Small molecules in raw eggplant (Solanum melongena) by LC-MS/MS

Raw eggplant fruit was extracted with ethanol and analysed by reversed-phase liquid chromatography with tandem mass spectrometry in positive ion mode. Compounds were named by matching fragment spectra against public spectral libraries.

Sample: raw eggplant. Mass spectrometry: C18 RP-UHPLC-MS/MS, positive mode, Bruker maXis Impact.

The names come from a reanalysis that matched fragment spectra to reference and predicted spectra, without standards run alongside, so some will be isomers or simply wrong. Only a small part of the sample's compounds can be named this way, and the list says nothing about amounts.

Dicaffeoylspermidine; Feruloylputrescine; Sinapic acid; Solasodine; Tryptophan; Tyrosine.

Solasodine is the steroidal alkaloid aglycone of the glycoalkaloids typical of Solanum species. Dicaffeoylspermidine and feruloylputrescine are hydroxycinnamic acid amides of polyamines, a compound class prominent in eggplant fruit.